Title: FNTA, Protein farnesyltransferase/geranylgeranyltransferase type-1 subunit alpha, Bos taurus

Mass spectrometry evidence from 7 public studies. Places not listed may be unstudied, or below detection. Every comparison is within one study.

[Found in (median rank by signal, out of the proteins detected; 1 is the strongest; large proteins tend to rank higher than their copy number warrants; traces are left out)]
* submandibular gland; no. 610 of 3100 (1 study)
* kidney; no. 1700 of 5200 (1 study)
* arcuate nucleus; no. 1800 of 4300 (1 study)
* testis; no. 2100 of 4400 (1 study)
* rumen epithelium; no. 1800 of 3000 (1 study)
* anterior pituitary; no. 2500 of 3800 (1 study)

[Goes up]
* small extracellular vesicles isolated by ultracentrifugation from foetal bovine serum | heat inactivation after EV depletion vs no heat inactivation | 3.1-fold (n=3)